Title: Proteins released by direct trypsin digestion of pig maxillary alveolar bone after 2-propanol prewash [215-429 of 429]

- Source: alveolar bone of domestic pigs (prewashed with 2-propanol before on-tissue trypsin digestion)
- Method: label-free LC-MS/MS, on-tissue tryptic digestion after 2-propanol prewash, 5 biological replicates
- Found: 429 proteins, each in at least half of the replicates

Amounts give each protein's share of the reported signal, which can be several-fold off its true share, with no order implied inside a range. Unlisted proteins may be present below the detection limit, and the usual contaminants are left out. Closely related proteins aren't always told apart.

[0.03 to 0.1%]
Carbonyl reductase [NADPH] 2 (CBR2); Creatine kinase B-type (CKB); Dolichyl-diphosphooligosaccharide--protein glycosyltransferase 48 kDa subunit (DDOST); Glucose-6-phosphate isomerase (GPI); collagen alpha-1(V) chain precursor (NP_001014971.1); histone H1.2-like protein (NP_001020387.1); fatty acid-binding protein, epidermal (NP_001034835.1); ADP-ribosylation factor 4 (NP_001041537.1); antithrombin-III precursor (NP_001123430.1); actin-related protein 2 (NP_001127826.1); fascin (NP_001139772.1); isocitrate dehydrogenase (NP_001157479.1); actin, alpha cardiac muscle 1 (NP_001163988.1); enoyl-CoA hydratase, mitochondrial (NP_001177104.1); actin-related protein 2/3 complex subunit 2 (NP_001177168.1); T-complex protein 1 subunit gamma (NP_001231109.1); nucleoside diphosphate kinase 3 isoform 2 precursor (NP_001231379.1); pentraxin-related protein PTX3 precursor (NP_001231712.1); 60 kDa heat shock protein, mitochondrial (NP_001241645.1); Large ribosomal subunit protein eL21 (RPL21); Large ribosomal subunit protein eL22 (RPL22); Large ribosomal subunit protein eL27 (RPL27); Large ribosomal subunit protein uL3 (RPL3); Large ribosomal subunit protein uL29 (RPL35); Small ribosomal subunit protein uS19 (RPS15).
Vitronectin (VTN); mitochondrial 10-formyltetrahydrofolate dehydrogenase (XP_001926622.4); peptidyl-prolyl cis-trans isomerase FKBP11 (XP_003126145.1); cullin-associated NEDD8-dissociated protein 1 (XP_003126410.2); histone H1x (XP_003132451.1); cysteine and glycine-rich protein 1 (XP_003357724.1); septin-9 (XP_005653913.2); prostacyclin synthase isoform X1 (XP_005654304.1); 40S ribosomal protein S7 (XP_005662840.1); protein transport protein Sec23A (XP_005666247.1); septin-11 isoform X8 (XP_005666843.1); serpin A3-5 (XP_013833856.2); ATP-dependent RNA helicase A isoform X1 (XP_020919438.1); retinal dehydrogenase 1 (XP_020920570.1); rho GDP-dissociation inhibitor 1 isoform X2 (XP_020921798.1); LIM and SH3 domain protein 1 isoform X1 (XP_020922719.1); C-type mannose receptor 2 (XP_020923800.1); septin-2 isoform X2 (XP_020930257.1); unconventional myosin-Ib isoform X6 (XP_020931625.1); RNA-binding motif protein, X chromosome isoform X1 (XP_020935071.1); interleukin enhancer-binding factor 3 isoform X4 (XP_020939457.1); heterogeneous nuclear ribonucleoprotein H isoform X7 (XP_020939989.1); 40S ribosomal protein S14 (XP_020940687.1); actin-related protein 2/3 complex subunit 1B isoform X1 (XP_020941233.1); macrophage-capping protein (XP_020942956.1).
prolyl 3-hydroxylase 1 isoform X2 (XP_020952569.1); spectrin beta chain, erythrocytic (XP_020955035.1); heterogeneous nuclear ribonucleoprotein D0 isoform X3 (XP_020957543.1).

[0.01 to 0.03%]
Aminopeptidase N (ANPEP); Apolipoprotein A-IV (APOA4); PRA1 family protein 3 (ARL6IP5); ATP synthase peripheral stalk subunit OSCP, mitochondrial (ATP5PO); V-type proton ATPase catalytic subunit A (ATP6V1A); F-actin-capping protein subunit alpha-1 (CAPZA1); Creatine kinase M-type (CKM); Citrate synthase, mitochondrial (CS); Cathepsin B (CTSB); Glutamate dehydrogenase 1, mitochondrial (GLUD1); Aspartate aminotransferase, mitochondrial (GOT2); Trifunctional enzyme subunit alpha, mitochondrial (HADHA); Heat shock 70 kDa protein 1B (HSPA1B); Heat shock protein beta-1 (HSPB1); Isocitrate dehydrogenase [NAD] subunit alpha, mitochondrial (IDH3A); Myosin-2 (MYH2); Nucleoside diphosphate kinase B (NME2); cathepsin D precursor (NP_001032810.1); F-actin-capping protein subunit alpha-2 (NP_001090924.1); fatty acid synthase (NP_001093400.1); eukaryotic initiation factor 4A-II (NP_001093665.1); cadherin-13 precursor (NP_001103415.1); heterogeneous nuclear ribonucleoprotein A/B (NP_001106165.1); complement C4-A precursor (NP_001116561.1).
actin-related protein 3 (NP_001127815.1); T-complex protein 1 subunit beta (NP_001163991.1); signal sequence receptor, alpha (NP_001172096.1); ELAV-like protein 1 (NP_001182263.1); ras-related protein Rab-6A (NP_001230202.1); T-complex protein 1 subunit alpha (NP_001230356.1); ATP synthase subunit g, mitochondrial (NP_001231066.1); malate dehydrogenase, mitochondrial (NP_001231082.1); electron transfer flavoprotein subunit alpha, mitochondrial (NP_001231332.1); histidine-rich glycoprotein precursor (NP_001231568.1); alpha-1-antichymotrypsin 2 precursor (NP_998952.1); peroxiredoxin-5, mitochondrial (NP_999309.1); tropomodulin-3 (NP_999459.1); 10 kDa heat shock protein, mitochondrial (NP_999472.1); Plasminogen (PLG); Serine/threonine-protein phosphatase 2A 65 kDa regulatory subunit A alpha isoform (PPP2R1A); Peroxiredoxin-6 (PRDX6); Ras-related protein Rab-11A (RAB11A); Large ribosomal subunit protein eL32 (RPL32); Small COPII coat GTPase SAR1A (SAR1A/SAR1B); Translationally-controlled tumor protein (TPT1); ras-related protein Rab-2A (XP_001926739.2); coatomer subunit zeta-1 isoform X2 (XP_001927584.1); serpin A3-6 (XP_001928879.1).
alpha-centractin (XP_001928912.1); catenin alpha-1 (XP_003124036.3); elongation factor Tu, mitochondrial (XP_003124563.3); cytochrome b-c1 complex subunit 2, mitochondrial (XP_003124603.3); 6-phosphogluconate dehydrogenase, decarboxylating (XP_003127605.2); alpha-1B-glycoprotein (XP_003128180.1); keratin, type I cytoskeletal 19 (XP_003131485.1); importin subunit beta-1 (XP_003131576.3); aspartate--tRNA ligase, cytoplasmic isoform X1 (XP_003133314.1); ATP synthase F(0) complex subunit B1, mitochondrial (XP_003355292.1); T-complex protein 1 subunit theta (XP_003358947.2); transmembrane protein 119 (XP_003359182.2); 40S ribosomal protein S24 isoform X5 (XP_003359292.1); protein-glutamine gamma-glutamyltransferase 2 (XP_003360037.3); CD44 antigen isoform X9 (XP_003480758.1); receptor expression-enhancing protein 5 (XP_003480935.1); hsc70-interacting protein (XP_003481579.1); 60S ribosomal protein L27a (XP_003482544.2); endoplasmic reticulum resident protein 29 (XP_003483480.1); phosphoglycerate mutase 1 (XP_003483583.1); vesicle-trafficking protein SEC22b (XP_003484266.1); integrin-linked protein kinase isoform X2 (XP_005656654.1); unconventional myosin-Ic isoform X6 (XP_005657073.1); peptidyl-prolyl cis-trans isomerase FKBP7 isoform X2 (XP_005657622.1).
stress-70 protein, mitochondrial (XP_005661752.1); T-complex protein 1 subunit zeta (XP_005662075.1); spectrin alpha chain, erythrocytic 1 (XP_005663276.2); interleukin enhancer-binding factor 2 (XP_005663466.1); 40S ribosomal protein S11 isoform X1 (XP_005664771.2); plastin-2 (XP_005668474.1); 60S ribosomal protein L9 isoform X1 (XP_013834051.1); isocitrate dehydrogenase (XP_013839887.1); phosphate-regulating neutral endopeptidase isoform X5 (XP_013841461.1); proliferation-associated protein 2G4 isoform X1 (XP_013843758.1); ezrin (XP_013847913.2); spectrin alpha chain, non-erythrocytic 1 (XP_013849361.2); atlastin-3 isoform X2 (XP_013849639.1); RNA-binding protein FUS isoform X1 (XP_013851035.1); cytochrome c oxidase subunit 6C isoform X1 (XP_013852024.1); EH domain-containing protein 2 (XP_013854004.1); bifunctional glutamate/proline--tRNA ligase isoform X2 (XP_020919974.1); AP-2 complex subunit beta isoform X2 (XP_020921804.1); pyrroline-5-carboxylate reductase 1, mitochondrial isoform X3 (XP_020922076.1); eukaryotic translation initiation factor 5A-1 isoform X2 (XP_020923476.1); actin-related protein 2/3 complex subunit 4 isoform X2 (XP_020923906.1); guanine nucleotide-binding protein G(i) subunit alpha-2 isoform X1 (XP_020924205.1); ras-related protein Rab-7a isoform X3 (XP_020925097.1); plastin-1 (XP_020925236.1).
protein TFG isoform X4 (XP_020926223.1); vitamin K-dependent protein S (XP_020926395.1); cartilage-associated protein (XP_020927216.1); nucleolin isoform X2 (XP_020930619.1); NAD(P) transhydrogenase, mitochondrial isoform X2 (XP_020932661.1); ankyrin-1 (XP_020933972.1); septin-7 isoform X6 (XP_020934289.1); four and a half LIM domains protein 1 isoform X5 (XP_020935185.1); myosin-11 (XP_020941824.1); ATP-dependent RNA helicase DDX1 (XP_020943481.1); 14-3-3 protein theta (XP_020943521.1); spectrin beta chain, non-erythrocytic 1 isoform X2 (XP_020943882.1); heterogeneous nuclear ribonucleoprotein Q isoform X3 (XP_020945342.1); poly(rC)-binding protein 2 isoform X35 (XP_020946851.1); probable ATP-dependent RNA helicase DDX17, partial (XP_020947146.1); transmembrane protein 263 (XP_020947226.1); heterogeneous nuclear ribonucleoprotein L (XP_020950008.1); 40S ribosomal protein S9 (XP_020950538.1); 60S ribosomal protein L28 isoform X1 (XP_020950674.1); heterogeneous nuclear ribonucleoprotein R isoform X2 (XP_020951173.1); SH3 domain-binding glutamic acid-rich-like protein 3 (XP_020951286.1); splicing factor, proline- and glutamine-rich isoform X1 (XP_020951556.1); nuclease-sensitive element-binding protein 1 (XP_020952581.1); ubiquitin-like protein FUBI (XP_020952596.1).
heterochromatin protein 1-binding protein 3 isoform X2 (XP_020953293.1); chloride intracellular channel protein 1 (XP_020954121.1); serine/arginine-rich splicing factor 3 (XP_020954305.1); serpin A3-8 (XP_020955329.1); serpin A3-8 (XP_020955330.1); protein ERGIC-53 (XP_020955529.1); PDZ and LIM domain protein 5 isoform X8 (XP_020957414.1); phosphatidylinositol-binding clathrin assembly protein isoform X22 (XP_020957749.1); fermitin family homolog 2 isoform X6 (XP_020957796.1).

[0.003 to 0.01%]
Aldehyde dehydrogenase, mitochondrial (ALDH2); V-type proton ATPase subunit G 2 (ATP6V1G2); UPF0568 protein C14orf166 homolog (NP_001230423.1); KH domain-containing, RNA-binding, signal transduction-associated protein 1 (NP_001230525.1); nucleobindin-1 precursor (NP_001231417.1); trifunctional enzyme subunit beta, mitochondrial (NP_001335901.1); Ras-related protein Rab-1A (RAB1A); Protein S100-A11 (S100A11); sepiapterin reductase (XP_003125080.1); protein NOXP20 (XP_003128969.2); fetuin-B (XP_003132625.1); glycine--tRNA ligase (XP_003134854.3); cytoplasmic aconitate hydratase (XP_003357777.1); 26S protease regulatory subunit 6A isoform X2 (XP_005660979.1); ubiquitin-conjugating enzyme E2 N (XP_005664319.2); lupus La protein (XP_005671982.1); B-cell receptor-associated protein 31 isoform X2 (XP_005674061.1); prohibitin (XP_020922794.1); 26S proteasome non-ATPase regulatory subunit 11 (XP_020923109.1); inter-alpha-trypsin inhibitor heavy chain H3 isoform X7 (XP_020923930.1); surfeit locus protein 4 (XP_020926787.1).
programmed cell death 6-interacting protein isoform X2 (XP_020927281.1); angiotensinogen (XP_020929649.1); matrin-3 isoform X4 (XP_020940518.1); MICOS complex subunit MIC60 isoform X7 (XP_020942946.1); 60S ribosomal protein L30 isoform X1 (XP_020944244.1); protein canopy homolog 2 isoform X1 (XP_020946556.1); nucleosome assembly protein 1-like 1 isoform X2 (XP_020946741.1); sphingomyelin phosphodiesterase 3 (XP_020949809.1); adenylyl cyclase-associated protein 1 isoform X3 (XP_020951665.1).

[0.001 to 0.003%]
ATP-dependent RNA helicase DDX3X (NP_001233132.1); ubiquitin carboxyl-terminal hydrolase 5 isoform X3 (XP_001925819.3); ATP synthase subunit d, mitochondrial isoform X2 (XP_020921753.1).